**2-Oxoadipic acid**

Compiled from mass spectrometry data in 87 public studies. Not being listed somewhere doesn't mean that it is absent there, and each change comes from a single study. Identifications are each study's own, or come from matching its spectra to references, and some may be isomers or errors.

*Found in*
blood serum (Mus musculus) [8 studies]
urine (Homo sapiens) [7 studies]
blood serum (Homo sapiens) [6 studies]
liver (Mus musculus) [6 studies]
blood plasma (Mus musculus) [6 studies]
feces (Mus musculus) [5 studies]
feces (Homo sapiens) [4 studies]
K562 cells (Homo sapiens) [3 studies]
blood plasma (Homo sapiens) [3 studies]
larva (Danio rerio) [2 studies]
HEK293 cells (Homo sapiens) [2 studies]
kidney (Mus musculus) [2 studies]
cecum (Mus musculus) [2 studies]
cultured cells (Acinetobacter johnsonii) [1 study]
cultured cells (Acinetobacter radioresistens) [1 study]
inflorescence (Arabidopsis thaliana) [1 study]
leaf (Arabidopsis thaliana) [1 study]
root (Arabidopsis thaliana) [1 study]
blood plasma (Bos taurus) [1 study]
uterine fluid (Bos taurus) [1 study]
whole animal (Caenorhabditis elegans) [1 study]
liver (Danio rerio) [1 study]
fruit (Eriobotrya japonica) [1 study]
cultured cells (Escherichia coli) [1 study]
pancreas (Homo sapiens) [1 study]
muscle (Homo sapiens) [1 study]
fibroblasts (Homo sapiens) [1 study]
HOG cells (Homo sapiens) [1 study]
neutrophils (Homo sapiens) [1 study]
cerebrospinal fluid (Homo sapiens) [1 study]
A375 cells (Homo sapiens) [1 study]
A375-VR cells (Homo sapiens) [1 study]
SEM cells (Homo sapiens) [1 study]
red blood cells (Homo sapiens) [1 study]
feces (Mus musculus with Bacteroides acidifaciens) [1 study]
bone marrow-derived macrophages (Mus musculus) [1 study]
cecal contents (Mus musculus with Bacteroides thetaiotaomicron) [1 study]
cecal contents (Mus musculus with Clostridium sporogenes) [1 study]
cecal contents (Mus musculus with Anaerostipes sp.) [1 study]
cecal contents (Mus musculus with Citrobacter portucalensis) [1 study]
feces (Mus musculus with Bacteroides thetaiotaomicron) [1 study]
feces (Mus musculus with Clostridium sporogenes) [1 study]
feces (Mus musculus with Anaerostipes sp.) [1 study]
feces (Mus musculus with Citrobacter portucalensis) [1 study]
blood serum (Mus musculus with Citrobacter portucalensis) [1 study]
urine (Mus musculus with Bacteroides thetaiotaomicron) [1 study]
urine (Mus musculus with Anaerostipes sp.) [1 study]
urine (Mus musculus with Citrobacter portucalensis) [1 study]
blood plasma (Mus musculus with Plasmodium chabaudi) [1 study]
macrophages (Mus musculus) [1 study]
macrophages (Mus musculus with Homo sapiens) [1 study]
peritoneal macrophages (Mus musculus) [1 study]
cecum (Mus musculus with Escherichia coli) [1 study]
tumor-associated myeloid cells (Mus musculus) [1 study]
retina (Mus musculus) [1 study]
MEL cells (Mus musculus) [1 study]
blood (Mus musculus) [1 study]
CAR-T cells (Mus musculus) [1 study]
stomach contents (Mus musculus) [1 study]
distal small intestine contents (Mus musculus) [1 study]
cecal contents (Mus musculus) [1 study]
colon contents (Mus musculus) [1 study]
feces (Mus musculus with Limosilactobacillus reuteri) [1 study]
urine (Mus musculus) [1 study]
bronchoalveolar lavage fluid (Mus musculus) [1 study]
extensor digitorum longus muscle (Mus musculus) [1 study]
soleus muscle (Mus musculus) [1 study]
MPNST cell lines (Mus musculus) [1 study]
T cells (Mus musculus) [1 study]
urine (Rattus norvegicus) [1 study]
blood plasma (Rattus norvegicus) [1 study]
adult female worms (Schistosoma mansoni) [1 study]
feces (Sus scrofa) [1 study]
feces (Sus scrofa with Escherichia coli) [1 study]
small intestine contents (microbial community with Mus musculus) [1 study]

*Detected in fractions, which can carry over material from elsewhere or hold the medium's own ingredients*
cultured cells, culture medium (Acinetobacter johnsonii) [1 study]
cultured cells, culture medium (Acinetobacter radioresistens) [1 study]

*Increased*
1 mM dimethyl-alpha-ketoglutarate vs vehicle (methyl acetate), in human 8988T pancreatic cancer cells: 2.7× (n=3)
immediately after race walk vs before race walk, in serum of male student race-walking athletes: 1.8× (n=19)
amoxicillin vs vehicle, in luminal contents of the distal small intestine of C57BL/6 mice: 2.6× (n=6)
BAY 2402234 vs DMSO, in IDH1 R132H cells, in human HOG oligodendroglioma cells expressing IDH1 R132H: 2.2× (n=8)
conventional microbiota vs germ-free, in urine of adult male Swiss Webster mice: 3.1× (n=3)

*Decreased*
Plasmodium chabaudi infection vs uninfected, in plasma of female NZO/HILtJ mice: 1.8× (n=10)
lysine alpha-oxidase (150 U/kg, 7 h) vs PBS, in blood plasma of Aldh7a1-/- mice fed a 0.9% lysine diet: 7.8× (n=3)
high-fat diet vs control diet, in Dp16 mice, in plasma of male and female mice: 1.7× (n=10)
8% hypoxia for 2 days vs normoxia, in serum of mice: 2.5× (n=8)
lysine alpha-oxidase (150 U/kg, 7 h) vs PBS, in brain of Aldh7a1-/- mice fed a 0.9% lysine diet: 2.4× (n=3)
Bacteroides acidifaciens colonization vs germ-free, in feces of germ-free C57BL/6 mice: 6.1× (n=4)
IDH1 R132H vs empty vector, both with DMSO, in human HOG oligodendroglioma cells expressing IDH1 R132H vs human HOG oligodendroglioma cells expressing empty vector: 6.3× (n=8)
42 days of cold storage vs 1 day, in leukodepleted packed red blood cells from healthy adult donors in ACD-A/AS-3 additive solution, cold-stored: 3.3× (n=6)
2 weeks before death vs more than 12 weeks before death, in urine of patients with lung cancer: 2.6× (n=18)